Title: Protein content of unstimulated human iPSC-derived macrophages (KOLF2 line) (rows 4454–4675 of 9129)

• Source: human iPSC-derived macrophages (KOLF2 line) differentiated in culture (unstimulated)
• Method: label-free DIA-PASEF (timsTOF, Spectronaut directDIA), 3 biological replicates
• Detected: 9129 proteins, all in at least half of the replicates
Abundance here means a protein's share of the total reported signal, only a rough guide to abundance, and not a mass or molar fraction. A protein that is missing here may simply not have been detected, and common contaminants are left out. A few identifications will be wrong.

PABPC4 [Q13310]: 21 ppm; PIN4 [Q9Y237]: 21 ppm; MED4 [Q9NPJ6]: 21 ppm; MRGBP [Q9NV56]: 21 ppm; ZNRD2 [O60232]: 21 ppm; CCDC124 [Q96CT7]: 21 ppm; CIT [O14578]: 21 ppm; ANK2 [Q01484]: 21 ppm; PCTP [Q9UKL6]: 21 ppm; RPL36AL [Q969Q0]: 21 ppm; INTS2 [Q9H0H0]: 21 ppm.
IL10RB [Q08334]: 21 ppm; MPHOSPH8 [Q99549]: 21 ppm; AP4M1 [O00189]: 21 ppm; ZNF428 [Q96B54]: 21 ppm; SRGN [P10124]: 21 ppm; BRI3 [O95415]: 21 ppm; CMC2 [Q9NRP2]: 21 ppm; ERGIC2 [Q96RQ1]: 21 ppm; PDK3 [Q15120]: 21 ppm; GPC6 [Q9Y625]: 21 ppm; FCHSD2 [O94868]: 21 ppm.
PDCD2 [Q16342]: 21 ppm; NDUFB6 [O95139]: 21 ppm; NPRL3 [Q12980]: 21 ppm; ARIH1 [Q9Y4X5]: 21 ppm; CCR1 [P32246]: 21 ppm; POLR3C [Q9BUI4]: 21 ppm; HECA [Q9UBI9]: 21 ppm; CROT [Q9UKG9]: 21 ppm; PROSER1 [Q86XN7]: 21 ppm; SGPP1 [Q9BX95]: 21 ppm; NOC4L [Q9BVI4]: 21 ppm.
MTA1 [Q13330]: 21 ppm; RBMXL1 [Q96E39]: 21 ppm; SF1 [Q15637]: 21 ppm; COL5A2 [P05997]: 21 ppm; BECN1 [Q14457]: 21 ppm; NINJ2 [Q9NZG7]: 21 ppm; CCNK [O75909]: 21 ppm; GCNT1 [Q02742]: 21 ppm; EIF1B [O60739]: 21 ppm; USP11 [P51784]: 21 ppm; ZNF512B [Q96KM6]: 21 ppm.
ETNK1 [Q9HBU6]: 21 ppm; THUMPD1 [Q9NXG2]: 21 ppm; MYSM1 [Q5VVJ2]: 21 ppm; HSPBP1 [Q9NZL4]: 21 ppm; WASHC2C [Q9Y4E1]: 21 ppm; RABEPK [Q7Z6M1]: 21 ppm; INPP4B [O15327]: 21 ppm; LTN1 [O94822]: 21 ppm; INTS4 [Q96HW7]: 21 ppm; GOLGA1 [Q92805]: 21 ppm; CNOT8 [Q9UFF9]: 21 ppm.
CCDC91 [Q7Z6B0]: 21 ppm; TIPRL [O75663]: 21 ppm; ILKAP [Q9H0C8]: 21 ppm; PNKP [Q96T60]: 21 ppm; MED12 [Q93074]: 21 ppm; PARP4 [Q9UKK3]: 21 ppm; TRPM4 [Q8TD43]: 21 ppm; EIF1AY [O14602]: 21 ppm; GATAD2A [Q86YP4]: 21 ppm; HDAC1 [Q13547]: 21 ppm; NOA1 [Q8NC60]: 21 ppm.
PIK3CD [O00329]: 21 ppm; ZNF622 [Q969S3]: 21 ppm; RRAGA [Q7L523]: 21 ppm; RIOX1 [Q9H6W3]: 21 ppm; SLC7A8 [Q9UHI5]: 21 ppm; NCK1 [P16333]: 21 ppm; TANGO2 [Q6ICL3]: 21 ppm; ERAL1 [O75616]: 21 ppm; Uncharacterized protein FLJ45252 (Q6ZSR9): 21 ppm; WRAP73 [Q9P2S5]: 21 ppm; BLTP3A [Q6BDS2]: 21 ppm.
SERPINE2 [P07093]: 21 ppm; RAB11FIP1 [Q6WKZ4]: 21 ppm; LANCL2 [Q9NS86]: 21 ppm; SUPV3L1 [Q8IYB8]: 21 ppm; NBEAL2 [Q6ZNJ1]: 21 ppm; FYB1 [O15117]: 21 ppm; CCS [O14618]: 21 ppm; PSME3IP1 [Q9GZU8]: 21 ppm; NUDCD1 [Q96RS6]: 21 ppm; BDH2 [Q9BUT1]: 21 ppm; TOMM40L [Q969M1]: 20 ppm.
SRP14 [P37108]: 20 ppm; SLC2A3 [P11169]: 20 ppm; DNMBP [Q6XZF7]: 20 ppm; FRYL [O94915]: 20 ppm; RAB42 [Q8N4Z0]: 20 ppm; YIPF6 [Q96EC8]: 20 ppm; LY96 [Q9Y6Y9]: 20 ppm; MED13 [Q9UHV7]: 20 ppm; NUDT1 [P36639]: 20 ppm; IRF2BP1 [Q8IU81]: 20 ppm; TMF1 [P82094]: 20 ppm.
XPC [Q01831]: 20 ppm; PCMTD1 [Q96MG8]: 20 ppm; DDX51 [Q8N8A6]: 20 ppm; FADD [Q13158]: 20 ppm; MTFMT [Q96DP5]: 20 ppm; GTF2F2 [P13984]: 20 ppm; AP1S1 [P61966]: 20 ppm; C1orf122 [Q6ZSJ8]: 20 ppm; STS [P08842]: 20 ppm; CLCC1 [Q96S66]: 20 ppm; POLD4 [Q9HCU8]: 20 ppm.
JAK2 [O60674]: 20 ppm; EXOSC9 [Q06265]: 20 ppm; AMFR [Q9UKV5]: 20 ppm; WDR43 [Q15061]: 20 ppm; LUM [P51884]: 20 ppm; MKI67 [P46013]: 20 ppm; PIGO [Q8TEQ8]: 20 ppm; SLC2A9 [Q9NRM0]: 20 ppm; KIF15 [Q9NS87]: 20 ppm; QTRT2 [Q9H974]: 20 ppm; SPIRE1 [Q08AE8]: 20 ppm.
APBA1 [Q02410]: 20 ppm; DDX55 [Q8NHQ9]: 20 ppm; NF2 [P35240]: 20 ppm; MEAF6 [Q9HAF1]: 20 ppm; YIF1B [Q5BJH7]: 20 ppm; IRF2BP2 [Q7Z5L9]: 20 ppm; GGCT [O75223]: 20 ppm; LAT2 [Q9GZY6]: 20 ppm; MAFB [Q9Y5Q3]: 20 ppm; IRAK4 [Q9NWZ3]: 20 ppm; ZC3H7B [Q9UGR2]: 20 ppm.
CRELD1 [Q96HD1]: 20 ppm; PPP6R1 [Q9UPN7]: 20 ppm; CFAP298 [P57076]: 20 ppm; PIKFYVE [Q9Y2I7]: 20 ppm; PLEKHM2 [Q8IWE5]: 20 ppm; ATP8B1 [O43520]: 20 ppm; STX11 [O75558]: 20 ppm; BLNK [Q8WV28]: 20 ppm; SRBD1 [Q8N5C6]: 20 ppm; PHKG2 [P15735]: 20 ppm; PRPF38B [Q5VTL8]: 20 ppm.
TRAPPC12 [Q8WVT3]: 20 ppm; CYP1B1 [Q16678]: 20 ppm; PIK3C2B [O00750]: 20 ppm; GPR89A/GPR89B [B7ZAQ6]: 20 ppm; ECHDC2 [Q86YB7]: 20 ppm; MRPS14 [O60783]: 20 ppm; WDR37 [Q9Y2I8]: 20 ppm; DNAJC16 [Q9Y2G8]: 20 ppm; CTU2 [Q2VPK5]: 20 ppm; TMOD2 [Q9NZR1]: 20 ppm; TRIM14 [Q14142]: 20 ppm.
DDX31 [Q9H8H2]: 20 ppm; SF3B5 [Q9BWJ5]: 20 ppm; SNRPA1 [P09661]: 20 ppm; KIAA0319L [Q8IZA0]: 20 ppm; TRIM32 [Q13049]: 20 ppm; NDC1 [Q9BTX1]: 20 ppm; USP24 [Q9UPU5]: 20 ppm; PIGK [Q92643]: 20 ppm; MGA [Q8IWI9]: 20 ppm; TTC9C [Q8N5M4]: 20 ppm; OGA [O60502]: 20 ppm.
NAT1 [P18440]: 20 ppm; PPME1 [Q9Y570]: 20 ppm; LRRC7 [Q96NW7]: 20 ppm; TSEN15 [Q8WW01]: 20 ppm; AKAP9 [Q99996]: 20 ppm; CMBL [Q96DG6]: 20 ppm; TPST2 [O60704]: 20 ppm; TMEM268 [Q5VZI3]: 20 ppm; EIF2AK4 [Q9P2K8]: 20 ppm; DGKE [P52429]: 20 ppm; SORL1 [Q92673]: 20 ppm.
FAM114A2 [Q9NRY5]: 20 ppm; DDX28 [Q9NUL7]: 20 ppm; WARS2 [Q9UGM6]: 20 ppm; RBPMS [Q93062]: 20 ppm; RBM4 [Q9BWF3]: 20 ppm; RAB22A [Q9UL26]: 20 ppm; LNPEP [Q9UIQ6]: 20 ppm; SLC38A9 [Q8NBW4]: 20 ppm; UBR7 [Q8N806]: 20 ppm; KCNQ1 [P51787]: 20 ppm; UCK1 [Q9HA47]: 20 ppm.
PTPRA [P18433]: 20 ppm; STRN4 [Q9NRL3]: 20 ppm; BST2 [Q10589]: 20 ppm; LRCH1 [Q9Y2L9]: 20 ppm; USP13 [Q92995]: 20 ppm; SEC62 [Q99442]: 20 ppm; MDP1 [Q86V88]: 20 ppm; POFUT2 [Q9Y2G5]: 20 ppm; WDR41 [Q9HAD4]: 19 ppm; GUF1 [Q8N442]: 19 ppm; GALNT6 [Q8NCL4]: 19 ppm.
ANKRD44 [Q8N8A2]: 19 ppm; PDF [Q9HBH1]: 19 ppm; RBM7 [Q9Y580]: 19 ppm; ARMC9 [Q7Z3E5]: 19 ppm; SYNE2 [Q8WXH0]: 19 ppm; WDR3 [Q9UNX4]: 19 ppm; TRPT1 [Q86TN4]: 19 ppm; ITFG1 [Q8TB96]: 19 ppm; TACC3 [Q9Y6A5]: 19 ppm; STX10 [O60499]: 19 ppm; GNL3L [Q9NVN8]: 19 ppm.
HAUS5 [O94927]: 19 ppm; FLYWCH2 [Q96CP2]: 19 ppm; NUDT12 [Q9BQG2]: 19 ppm; HPRT1 [P00492]: 19 ppm; MT-ND3 [P03897]: 19 ppm; ENDOD1 [O94919]: 19 ppm; CES2 [O00748]: 19 ppm; ARHGEF18 [Q6ZSZ5]: 19 ppm; TRAM1 [Q15629]: 19 ppm; ARL4C [P56559]: 19 ppm; FRMD4A [Q9P2Q2]: 19 ppm.
RPS6KA5 [O75582]: 19 ppm; ZFC3H1 [O60293]: 19 ppm.